**Cdkl4 (Cyclin-dependent kinase-like 4), Mus musculus**

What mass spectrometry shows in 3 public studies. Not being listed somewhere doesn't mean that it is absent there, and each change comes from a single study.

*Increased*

oocytes isolated from mouse ovaries; postnatal day 5 vs day 2: quantified only in P5 (n=6)
oocytes isolated from mouse ovaries; postnatal day 10 vs day 5: 3-fold (n=6)
sorted male germ cells from mouse testis; early pachytene vs zygotene spermatocytes: quantified only in Early pachytene (n=3)

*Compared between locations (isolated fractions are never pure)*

Mus musculus; brain capillary fraction vs whole brain lysate: 2.3-fold higher (n=4)